# Protein abundance in human PANC-1 pancreatic cancer cells (1 to 414 of 2073)

PANC-1 is a widely used human pancreatic ductal adenocarcinoma cell line, known for its partly mesenchymal character. Cultured cells were lysed in urea, digested with trypsin and analysed by label-free mass spectrometry to estimate the amount of each protein in the whole-cell lysate.

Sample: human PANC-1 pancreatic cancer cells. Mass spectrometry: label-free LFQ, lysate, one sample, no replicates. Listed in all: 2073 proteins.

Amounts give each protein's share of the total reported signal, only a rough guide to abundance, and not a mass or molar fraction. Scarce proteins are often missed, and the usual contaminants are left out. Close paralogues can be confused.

rank	gene	description	share (%)
1	VIM/PRPH/DES/…	Vimentin	8
2	ACTG1	Actin, cytoplasmic 2	4.4
3	KRT8	Keratin, type II cytoskeletal 8	3.1
4	ENO1	Alpha-enolase	2.3
5	EEF1A1/EEF1A1P5	Elongation factor 1-alpha 1	1.9
6	ACTN4/ACTN3	Alpha-actinin-4	1.8
7	ANXA2/ANXA2P2	Annexin A2	1.6
8	KRT18	Keratin, type I cytoskeletal 18	1.5
9	AHNAK/NRIP1	Neuroblast differentiation-associated protein AHNAK	1.3
10	TUBA1B/TUBA4B	Tubulin alpha-1B chain	1.3
11	PKM/PKLR	Pyruvate kinase PKM	1.2
12	GAPDH	Glyceraldehyde-3-phosphate dehydrogenase	1.1
13	HSP90AB1/HSP90AB3P	Heat shock protein HSP 90-beta	1
14	HSPA8	Heat shock cognate 71 kDa protein	0.99
15	PPIA/PPIAL4F/PPIAL4C/…	Peptidyl-prolyl cis-trans isomerase A	0.94
16	HSP90AA1/HSP90AA5P/HSP90AA2P/…	Heat shock protein HSP 90-alpha	0.91
17	ALDOA	Fructose-bisphosphate aldolase A	0.91
18	TUBB4B	Tubulin beta-4B chain	0.86
19	HSPD1	60 kDa heat shock protein, mitochondrial	0.78
20	MYH9/ACIN1/MYH7/…	Myosin-9	0.77
21	H2BC21/H2BC11/H2BC3/…	Histone H2B type 2-E	0.75
22	CFL1	Cofilin-1	0.74
23	LMNA/SPATA1	Prelamin-A/C	0.66
24	PLEC	Plectin	0.6
25	LDHA/LDHAL6A	L-lactate dehydrogenase A chain	0.6
26	EEF2	Elongation factor 2	0.59
27	PFN1	Profilin-1	0.52
28	LGALS1	Galectin-1	0.51
29	YWHAZ	14-3-3 protein zeta/delta	0.5
30	PRDX1	Peroxiredoxin-1	0.49
31	FASN	Fatty acid synthase	0.48
32	PLOD2	Procollagen-lysine,2-oxoglutarate 5-dioxygenase 2	0.47
33	NPM1	Nucleophosmin	0.47
34	NCL	Nucleolin	0.46
35	FLNA	Filamin-A	0.45
36	VCL	Vinculin	0.45
37	HNRNPA2B1	Heterogeneous nuclear ribonucleoproteins A2/B1	0.44
38	G6PD	Glucose-6-phosphate 1-dehydrogenase	0.41
39	YWHAE	14-3-3 protein epsilon	0.4
40	HSPA5	Endoplasmic reticulum chaperone BiP	0.4
41	TPI1	Triosephosphate isomerase	0.38
42	FLNB	Filamin-B	0.38
43	PGK1	Phosphoglycerate kinase 1	0.38
44	CSE1L	Exportin-2	0.36
45	VCP	Transitional endoplasmic reticulum ATPase	0.36
46	HNRNPK	Heterogeneous nuclear ribonucleoprotein K	0.33
47	HSPA9	Stress-70 protein, mitochondrial	0.33
48	MSN	Moesin	0.3
49	H2AX	Histone H2AX	0.3
50	PTMA	Prothymosin alpha	0.3
51	TPM3	Tropomyosin alpha-3 chain	0.3
52	FSCN1	Fascin	0.3
53	PSAP	Prosaposin	0.29
54	EEF1G	Elongation factor 1-gamma	0.29
55	CALM3/CALM2/CALM1/…	Calmodulin-3	0.29
56	MDH2	Malate dehydrogenase, mitochondrial	0.28
57	P4HB	Protein disulfide-isomerase	0.28
58	NME2/NME2P1	Nucleoside diphosphate kinase B	0.28
59	TMSB4X	Thymosin beta-4	0.26
60	HSPE1	10 kDa heat shock protein, mitochondrial	0.26
61	CAP1	Adenylyl cyclase-associated protein 1	0.26
62	CLIC1	Chloride intracellular channel protein 1	0.25
63	HSP90B1	Endoplasmin	0.24
64	YWHAQ	14-3-3 protein theta	0.24
65	LDHB	L-lactate dehydrogenase B chain	0.24
66	PDIA3	Protein disulfide-isomerase A3	0.24
67	TUBB/TUBB8B	Tubulin beta chain	0.24
68	CALR	Calreticulin	0.23
69	UBA1	Ubiquitin-like modifier-activating enzyme 1	0.23
70	S100A11	Protein S100-A11	0.23
71	S100A6	Protein S100-A6	0.22
72	CLTC	Clathrin heavy chain 1	0.22
73	CCT2	T-complex protein 1 subunit beta	0.21
74	RACK1	Small ribosomal subunit protein RACK1	0.21
75	TLN1	Talin-1	0.21
76	CCT6A	T-complex protein 1 subunit zeta	0.21
77	H2AC7	Histone H2A type 1-D	0.2
78	EIF4A1	Eukaryotic initiation factor 4A-I	0.2
79	HSPA1A/HSPA1B	Heat shock 70 kDa protein 1A	0.2
80	MYL6	Myosin light polypeptide 6	0.2
81	CCT8	T-complex protein 1 subunit theta	0.2
82	GSTP1	Glutathione S-transferase P	0.2
83	TKT	Transketolase	0.2
84	DYNC1H1	Cytoplasmic dynein 1 heavy chain 1	0.2
85	CTSD	Cathepsin D	0.2
86	RAN	GTP-binding nuclear protein Ran	0.2
87	PGAM1/PGAM2/PGAM4	Phosphoglycerate mutase 1	0.19
88	HNRNPM	Heterogeneous nuclear ribonucleoprotein M	0.19
89	TAGLN2	Transgelin-2	0.19
90	STIP1	Stress-induced-phosphoprotein 1	0.19
91	ECH1	Delta(3,5)-Delta(2,4)-dienoyl-CoA isomerase, mitochondrial	0.19
92	RPS3	Small ribosomal subunit protein uS3	0.19
93	ATP5F1A	ATP synthase F(1) complex subunit alpha, mitochondrial	0.18
94	RNH1	Ribonuclease inhibitor	0.18
95	EEF1D	Elongation factor 1-delta	0.18
96	HNRNPA1	Heterogeneous nuclear ribonucleoprotein A1	0.18
97	CCT7	T-complex protein 1 subunit eta	0.18
98	ACTB/ACTBL2/POTEKP	Actin, cytoplasmic 1	0.18
99	RPL4	Large ribosomal subunit protein uL4	0.18
100	PDIA4	Protein disulfide-isomerase A4	0.18
101	H4C1	Histone H4	0.17
102	IQGAP1	Ras GTPase-activating-like protein IQGAP1	0.17
103	HNRNPU	Heterogeneous nuclear ribonucleoprotein U	0.17
104	EZR	Ezrin	0.17
105	CD44	CD44 antigen	0.17
106	RPS3A	Small ribosomal subunit protein eS1	0.17
107	ANXA5	Annexin A5	0.17
108	LRPPRC	Leucine-rich PPR motif-containing protein, mitochondrial	0.16
109	PARK7	Parkinson disease protein 7	0.16
110	SLC25A6	ADP/ATP translocase 3	0.16
111	HNRNPC	Heterogeneous nuclear ribonucleoproteins C1/C2	0.16
112	ACTA2/ACTG2	Actin, aortic smooth muscle	0.16
113	RIC8A	Chaperone Ric-8A	0.16
114	PRKDC	DNA-dependent protein kinase catalytic subunit	0.16
115	ATIC	Bifunctional purine biosynthesis protein ATIC	0.15
116	TCP1	T-complex protein 1 subunit alpha	0.15
117	PYGB	Glycogen phosphorylase, brain form	0.15
118	PREP	Prolyl endopeptidase	0.15
119	CCT5	T-complex protein 1 subunit epsilon	0.15
120	EIF5A/EIF5AL1/EIF5A2	Eukaryotic translation initiation factor 5A-1	0.15
121	MYOF	Myoferlin	0.15
122	HSPA4	Heat shock 70 kDa protein 4	0.15
123	ATP5F1B	ATP synthase F(1) complex subunit beta, mitochondrial	0.15
124	RPS8	Small ribosomal subunit protein eS8	0.14
125	CCT4	T-complex protein 1 subunit delta	0.14
126	RPLP2/RPLP1	Large ribosomal subunit protein P2	0.14
127	CCT3	T-complex protein 1 subunit gamma	0.14
128	KPNB1	Importin subunit beta-1	0.14
129	ANXA1	Annexin A1	0.14
130	YWHAG	14-3-3 protein gamma	0.14
131	TIMM50	Mitochondrial import inner membrane translocase subunit TIM50	0.14
132	RPL6	Large ribosomal subunit protein eL6	0.13
133	VDAC1	Non-selective voltage-gated ion channel VDAC1	0.13
134	H2BC4/H2BC12/H2BC14/…	Histone H2B type 1-C/E/F/G/I	0.13
135	HSPB1	Heat shock protein beta-1	0.13
136	RPL3/RPL3L	Large ribosomal subunit protein uL3	0.13
137	RPL12	Large ribosomal subunit protein uL11	0.13
138	PA2G4	Proliferation-associated protein 2G4	0.13
139	RPS4X	Small ribosomal subunit protein eS4, X isoform	0.13
140	EPRS1	Bifunctional glutamate/proline--tRNA ligase	0.13
141	SFPQ	Splicing factor, proline- and glutamine-rich	0.12
142	RPSA	Small ribosomal subunit protein uS2	0.12
143	PABPC1/PABPC3/PABPC1L/…	Polyadenylate-binding protein 1	0.12
144	UGDH	UDP-glucose 6-dehydrogenase	0.12
145	XRCC5	X-ray repair cross-complementing protein 5	0.12
146	TMSB10/TMSB4Y	Thymosin beta-10	0.12
147	RPS7	Small ribosomal subunit protein eS7	0.12
148	CTTN	Src substrate cortactin	0.12
149	GDI2	Rab GDP dissociation inhibitor beta	0.12
150	RPL7A	Large ribosomal subunit protein eL8	0.12
151	RPS2	Small ribosomal subunit protein uS5	0.12
152	STMN1/STMN4/SREBF1	Stathmin	0.12
153	PTBP1	Polypyrimidine tract-binding protein 1	0.12
154	GPI/SIX5	Glucose-6-phosphate isomerase	0.12
155	MYL12A/MYL12B	Myosin regulatory light chain 12A	0.12
156	RPL7	Large ribosomal subunit protein uL30	0.11
157	AHCY	Adenosylhomocysteinase	0.11
158	RPS9	Small ribosomal subunit protein uS4	0.11
159	TALDO1	Transaldolase	0.11
160	RPLP0/RPLP0P6	Large ribosomal subunit protein uL10	0.11
161	RPS18	Small ribosomal subunit protein uS13	0.11
162	HNRNPH1	Heterogeneous nuclear ribonucleoprotein H	0.11
163	PDIA6	Protein disulfide-isomerase A6	0.11
164	XRCC6	X-ray repair cross-complementing protein 6	0.11
165	GARS1	Glycine--tRNA ligase	0.11
166	SYNCRIP	Heterogeneous nuclear ribonucleoprotein Q	0.11
167	AARS1	Alanine--tRNA ligase, cytoplasmic	0.11
168	MT2A/MT1G/MT1H/…	Metallothionein-2	0.1
169	VDAC2	Non-selective voltage-gated ion channel VDAC2	0.1
170	GANAB	Neutral alpha-glucosidase AB	0.1
171	HNRNPL	Heterogeneous nuclear ribonucleoprotein L	0.1
172	RPS5	Small ribosomal subunit protein uS7	0.1
173	ITGB1	Integrin beta-1	0.1
174	RPS12	Small ribosomal subunit protein eS12	0.1
175	COTL1	Coactosin-like protein	0.099
176	PPIB	Peptidyl-prolyl cis-trans isomerase B	0.099
177	YWHAB	14-3-3 protein beta/alpha	0.095
178	EEF1B2	Elongation factor 1-beta	0.093
179	PLIN3	Perilipin-3	0.092
180	PRDX6	Peroxiredoxin-6	0.092
181	DHX9	ATP-dependent RNA helicase A	0.091
182	H3-3A	Histone H3.3	0.09
183	LMNB1	Lamin-B1	0.089
184	PFKP	ATP-dependent 6-phosphofructokinase, platelet type	0.089
185	PCBP2	Poly(rC)-binding protein 2	0.089
186	PRDX5	Peroxiredoxin-5, mitochondrial	0.088
187	TGM2/TGM5/TGM4	Protein-glutamine gamma-glutamyltransferase 2	0.087
188	TARS1/TARS3	Threonine--tRNA ligase 1, cytoplasmic	0.087
189	ACTN1/ACTN2	Alpha-actinin-1	0.086
190	WDR1	WD repeat-containing protein 1	0.086
191	RPS11	Small ribosomal subunit protein uS17	0.085
192	SPTAN1	Spectrin alpha chain, non-erythrocytic 1	0.084
193	MDH1	Malate dehydrogenase, cytoplasmic	0.083
194	RPL13	Large ribosomal subunit protein eL13	0.083
195	NAP1L1	Nucleosome assembly protein 1-like 1	0.082
196	IPO7	Importin-7	0.082
197	RPS6	Small ribosomal subunit protein eS6	0.082
198	RPL5	Large ribosomal subunit protein uL18	0.081
199	RPL8	Large ribosomal subunit protein uL2	0.081
200	SND1	Staphylococcal nuclease domain-containing protein 1	0.081
201	SEPTIN9	Septin-9	0.08
202	MATR3	Matrin-3	0.08
203	TUFM	Elongation factor Tu, mitochondrial	0.08
204	RPS19	Small ribosomal subunit protein eS19	0.079
205	RPL34	Large ribosomal subunit protein eL34	0.079
206	RPS13	Small ribosomal subunit protein uS15	0.079
207	TUBB2B	Tubulin beta-2B chain	0.079
208	SPTBN1	Spectrin beta chain, non-erythrocytic 1	0.079
209	TRMT112	Multifunctional methyltransferase subunit TRM112-like protein	0.079
210	CAPZB	F-actin-capping protein subunit beta	0.078
211	RPL11	Large ribosomal subunit protein uL5	0.077
212	PGD	6-phosphogluconate dehydrogenase, decarboxylating	0.077
213	CAPN2/CAPN9	Calpain-2 catalytic subunit	0.077
214	RPL28	Large ribosomal subunit protein eL28	0.077
215	RPS25	Small ribosomal subunit protein eS25	0.076
216	HNRNPA3	Heterogeneous nuclear ribonucleoprotein A3	0.076
217	ANPEP	Aminopeptidase N	0.075
218	PCNA	Proliferating cell nuclear antigen	0.074
219	DSTN	Destrin	0.074
220	HNRNPF	Heterogeneous nuclear ribonucleoprotein F	0.074
221	HADHA	Trifunctional enzyme subunit alpha, mitochondrial	0.073
222	RBMX/RBMXL2/RCOR2/…	RNA-binding motif protein, X chromosome	0.073
223	RPLP1	Large ribosomal subunit protein P1	0.072
224	HYOU1/TEX15	Hypoxia up-regulated protein 1	0.072
225	MAP4	Microtubule-associated protein 4	0.072
226	MVP	Major vault protein	0.072
227	RPL22	Large ribosomal subunit protein eL22	0.072
228	PTGES3	Prostaglandin E synthase 3	0.072
229	DDX39B	Spliceosome RNA helicase DDX39B	0.072
230	RUVBL2	RuvB-like 2	0.071
231	PHGDH	D-3-phosphoglycerate dehydrogenase	0.071
232	HNRNPD	Heterogeneous nuclear ribonucleoprotein D0	0.07
233	RAP1B/RAP1BL	Ras-related protein Rap-1b	0.069
234	CTPS1	CTP synthase 1	0.069
235	PAICS	Bifunctional phosphoribosylaminoimidazole carboxylase/phosphoribosylaminoimidazole succinocarboxamide synthetase	0.069
236	TXN	Thioredoxin	0.069
237	PPA1	Inorganic pyrophosphatase	0.068
238	CD59	CD59 glycoprotein	0.068
239	ACTR3/ACTR3B/ACTR3C	Actin-related protein 3	0.068
240	PRDX3	Thioredoxin-dependent peroxide reductase, mitochondrial	0.068
241	PSMA1	Proteasome subunit alpha type-1	0.068
242	PSAT1	Phosphoserine aminotransferase	0.068
243	EHD1	EH domain-containing protein 1	0.067
244	DDX5	Probable ATP-dependent RNA helicase DDX5	0.067
245	RPL15	Large ribosomal subunit protein eL15	0.067
246	ANXA4	Annexin A4	0.067
247	RPS16	Small ribosomal subunit protein uS9	0.066
248	MIF	Macrophage migration inhibitory factor	0.066
249	SLC25A5	ADP/ATP translocase 2	0.066
250	RPL18A	Large ribosomal subunit protein eL20	0.065
251	SRSF1	Serine/arginine-rich splicing factor 1	0.064
252	PRKCSH	Glucosidase 2 subunit beta	0.064
253	CAPNS1/CAPNS2	Calpain small subunit 1	0.064
254	PLS3	Plastin-3	0.064
255	CAND1/CAND2	Cullin-associated NEDD8-dissociated protein 1	0.064
256	RUVBL1	RuvB-like 1	0.063
257	IGF2R	Cation-independent mannose-6-phosphate receptor	0.063
258	CAPZA1	F-actin-capping protein subunit alpha-1	0.062
259	SOD1	Superoxide dismutase [Cu-Zn]	0.061
260	EIF3A	Eukaryotic translation initiation factor 3 subunit A	0.061
261	MTHFD1	C-1-tetrahydrofolate synthase, cytoplasmic	0.061
262	EIF4G1	Eukaryotic translation initiation factor 4 gamma 1	0.061
263	RPL10/RPL10L	Large ribosomal subunit protein uL16	0.06
264	TRIM28	Transcription intermediary factor 1-beta	0.06
265	GLUD1/GLUD2	Glutamate dehydrogenase 1, mitochondrial	0.06
266	PSMD2	26S proteasome non-ATPase regulatory subunit 2	0.06
267	RPL13A/RPL13AP3	Large ribosomal subunit protein uL13	0.06
268	PHB1	Prohibitin 1	0.06
269	HSPH1	Heat shock protein 105 kDa	0.06
270	PSMA6	Proteasome subunit alpha type-6	0.059
271	EIF3B	Eukaryotic translation initiation factor 3 subunit B	0.059
272	RAB1A/RAB15	Ras-related protein Rab-1A	0.059
273	CRABP2/CRABP1	Cellular retinoic acid-binding protein 2	0.059
274	YARS1	Tyrosine--tRNA ligase, cytoplasmic	0.058
275	RPL18	Large ribosomal subunit protein eL18	0.058
276	UBE2V1	Ubiquitin-conjugating enzyme E2 variant 1	0.057
277	RPL23A/ZNF622	Large ribosomal subunit protein uL23	0.057
278	RPL27	Large ribosomal subunit protein eL27	0.056
279	SFN	14-3-3 protein sigma	0.056
280	EFTUD2	116 kDa U5 small nuclear ribonucleoprotein component	0.056
281	PDLIM1	PDZ and LIM domain protein 1	0.055
282	PCBP1	Poly(rC)-binding protein 1	0.055
283	NPEPPS/NPEPPSL1	Puromycin-sensitive aminopeptidase	0.055
284	PSMA4	Proteasome subunit alpha type-4	0.054
285	RPS27A/UBA52/UBB/…	Ubiquitin-ribosomal protein eS31 fusion protein	0.054
286	PRPS1	Ribose-phosphate pyrophosphokinase 1	0.054
287	CS	Citrate synthase, mitochondrial	0.053
288	AHSA1	Activator of 90 kDa heat shock protein ATPase homolog 1	0.053
289	RPL31	Large ribosomal subunit protein eL31	0.053
290	DARS1	Aspartate--tRNA ligase, cytoplasmic	0.053
291	ACAT1	Acetyl-CoA acetyltransferase, mitochondrial	0.053
292	UAP1	UDP-N-acetylhexosamine pyrophosphorylase	0.053
293	AHNAK2	Protein AHNAK2	0.053
294	ARHGDIA	Rho GDP-dissociation inhibitor 1	0.052
295	DDX3X/DDX3Y/DDX4	ATP-dependent RNA helicase DDX3X	0.052
296	YBX1	Y-box-binding protein 1	0.052
297	H1-4	Histone H1.4	0.052
298	ACLY	ATP-citrate synthase	0.052
299	RPL19	Large ribosomal subunit protein eL19	0.051
300	PSMC4	26S proteasome regulatory subunit 6B	0.051
301	VARS1	Valine--tRNA ligase	0.051
302	CNDP2	Cytosolic non-specific dipeptidase	0.051
303	PEBP1	Phosphatidylethanolamine-binding protein 1	0.051
304	RPL10A	Large ribosomal subunit protein uL1	0.051
305	RPS14	Small ribosomal subunit protein uS11	0.051
306	EIF4H	Eukaryotic translation initiation factor 4H	0.051
307	PPP1CA	Serine/threonine-protein phosphatase PP1-alpha catalytic subunit	0.051
308	SRSF3	Serine/arginine-rich splicing factor 3	0.051
309	ILF3	Interleukin enhancer-binding factor 3	0.05
310	APRT	Adenine phosphoribosyltransferase	0.05
311	GART	Trifunctional purine biosynthetic protein adenosine-3	0.05
312	RPL9	Large ribosomal subunit protein uL6	0.05
313	EIF3C/EIF3CL	Eukaryotic translation initiation factor 3 subunit C	0.049
314	GCN1	Stalled ribosome sensor GCN1	0.049
315	SSB	Lupus La protein	0.049
316	NONO	Non-POU domain-containing octamer-binding protein	0.049
317	RPS26/RPS26P11	Small ribosomal subunit protein eS26	0.049
318	FKBP1A	Peptidyl-prolyl cis-trans isomerase FKBP1A	0.048
319	SET	Protein SET	0.048
320	NACA/NACA4P	Nascent polypeptide-associated complex subunit alpha	0.048
321	RPL26	Large ribosomal subunit protein uL24	0.048
322	CARS1	Cysteine--tRNA ligase, cytoplasmic	0.048
323	SNRPD2	Small nuclear ribonucleoprotein Sm D2	0.048
324	TBCA	Tubulin-specific chaperone A	0.048
325	HLA-A/HLA-F	HLA class I histocompatibility antigen, A alpha chain	0.048
326	XPO1	Exportin-1	0.047
327	SUMO2/SUMO4	Small ubiquitin-related modifier 2	0.047
328	CANX	Calnexin	0.047
329	NUDC	Nuclear migration protein nudC	0.047
330	IMPDH2	Inosine-5'-monophosphate dehydrogenase 2	0.047
331	ANP32A/ANP32D/ANP32CP	Acidic leucine-rich nuclear phosphoprotein 32 family member A	0.047
332	RPL35A	Large ribosomal subunit protein eL33	0.047
333	HMGB1/HMGB1P1	High mobility group protein B1	0.047
334	UBE2N/UBE2NL	Ubiquitin-conjugating enzyme E2 N	0.047
335	RPL27A	Large ribosomal subunit protein uL15	0.047
336	S100A10	Protein S100-A10	0.046
337	RPN1	Dolichyl-diphosphooligosaccharide--protein glycosyltransferase subunit 1	0.046
338	KHSRP	Far upstream element-binding protein 2	0.046
339	SLC25A3	Solute carrier family 25 member 3	0.046
340	COPA	Coatomer subunit alpha	0.045
341	GNB2/LZTS2	Guanine nucleotide-binding protein G(I)/G(S)/G(T) subunit beta-2	0.045
342	PSMA5	Proteasome subunit alpha type-5	0.045
343	PPP2R1A	Serine/threonine-protein phosphatase 2A 65 kDa regulatory subunit A alpha isoform	0.045
344	CAVIN1	Caveolae-associated protein 1	0.044
345	TBCB	Tubulin-folding cofactor B	0.044
346	COPB2	Coatomer subunit beta'	0.044
347	GDI1	Rab GDP dissociation inhibitor alpha	0.044
348	HSD17B10	3-hydroxyacyl-CoA dehydrogenase type-2	0.044
349	HNRNPA0	Heterogeneous nuclear ribonucleoprotein A0	0.044
350	ST13/ST13P5/ST13P4	Hsc70-interacting protein	0.044
351	IPO5/RANBP6	Importin-5	0.044
352	RPL30	Large ribosomal subunit protein eL30	0.043
353	RANBP1/PKIB	Ran-specific GTPase-activating protein	0.043
354	GSTO1	Glutathione S-transferase omega-1	0.043
355	EIF2S1	Eukaryotic translation initiation factor 2 subunit 1	0.043
356	RPL23	Large ribosomal subunit protein uL14	0.043
357	FUBP1	Far upstream element-binding protein 1	0.042
358	CACYBP	Calcyclin-binding protein	0.042
359	ITGA2	Integrin alpha-2	0.042
360	EIF3E	Eukaryotic translation initiation factor 3 subunit E	0.042
361	SERBP1	SERPINE1 mRNA-binding protein 1	0.042
362	ASNS	Asparagine synthetase [glutamine-hydrolyzing]	0.042
363	OLA1	Obg-like ATPase 1	0.042
364	BANF1	Barrier-to-autointegration factor	0.042
365	RHOA	Transforming protein RhoA	0.042
366	PSMA7/PSMA8	Proteasome subunit alpha type-7	0.041
367	ILF2	Interleukin enhancer-binding factor 2	0.041
368	SEPTIN2	Septin-2	0.041
369	RPL17	Large ribosomal subunit protein uL22	0.041
370	BASP1	Brain acid soluble protein 1	0.041
371	RPS23	Small ribosomal subunit protein uS12	0.041
372	SLC3A2	Amino acid transporter heavy chain SLC3A2	0.041
373	PDCD6IP	Programmed cell death 6-interacting protein	0.041
374	PHB2	Prohibitin-2	0.041
375	COPG1	Coatomer subunit gamma-1	0.04
376	RPS17	Small ribosomal subunit protein eS17	0.04
377	RBM3	RNA-binding protein 3	0.04
378	IMMT	MICOS complex subunit MIC60	0.04
379	PSMC2	26S proteasome regulatory subunit 7	0.04
380	DPP3	Dipeptidyl peptidase 3	0.04
381	IARS1	Isoleucine--tRNA ligase, cytoplasmic	0.04
382	GOT1	Aspartate aminotransferase, cytoplasmic	0.04
383	HINT1	Adenosine 5'-monophosphoramidase HINT1	0.04
384	ART4	Ecto-ADP-ribosyltransferase 4	0.039
385	RAB11B/RAB11A	Ras-related protein Rab-11B	0.039
386	RAB7A	Ras-related protein Rab-7a	0.039
387	SEPTIN7	Septin-7	0.039
388	RPL21	Large ribosomal subunit protein eL21	0.039
389	RPS28	Small ribosomal subunit protein eS28	0.039
390	GLO1	Lactoylglutathione lyase	0.039
391	RARS1	Arginine--tRNA ligase, cytoplasmic	0.039
392	OAT	Ornithine aminotransferase, mitochondrial	0.039
393	TXNDC5	Thioredoxin domain-containing protein 5	0.039
394	PXN	Paxillin	0.039
395	DPYSL2	Dihydropyrimidinase-related protein 2	0.039
396	SUPT16H	FACT complex subunit SPT16	0.039
397	CLIC4	Chloride intracellular channel protein 4	0.039
398	ARF4	ADP-ribosylation factor 4	0.039
399	TUBA1C	Tubulin alpha-1C chain	0.039
400	EIF3L	Eukaryotic translation initiation factor 3 subunit L	0.038
401	EIF2S3/EIF2S3B	Eukaryotic translation initiation factor 2 subunit 3	0.038
402	RPS21	Small ribosomal subunit protein eS21	0.038
403	SRSF2	Serine/arginine-rich splicing factor 2	0.037
404	PRPF8	Pre-mRNA-processing-splicing factor 8	0.037
405	HNRNPH3	Heterogeneous nuclear ribonucleoprotein H3	0.037
406	PSMA3	Proteasome subunit alpha type-3	0.037
407	HADHB	Trifunctional enzyme subunit beta, mitochondrial	0.037
408	CDK1/CDK13/CDK12/…	Cyclin-dependent kinase 1	0.037
409	PSME2	Proteasome activator complex subunit 2	0.037
410	RPL32	Large ribosomal subunit protein eL32	0.037
411	SHMT2	Serine hydroxymethyltransferase, mitochondrial	0.037
412	NES	Nestin	0.037
413	CBX3	Chromobox protein homolog 3	0.036
414	RAC1/RAC3	Ras-related C3 botulinum toxin substrate 1	0.036

Vimentin is the most abundant protein here, ahead of cytoplasmic actin, which fits the mesenchymal features of this line; the epithelial keratins 8 and 18 are also abundant. Glycolytic enzymes, chaperones and cytoskeletal proteins fill most of the rest of the top.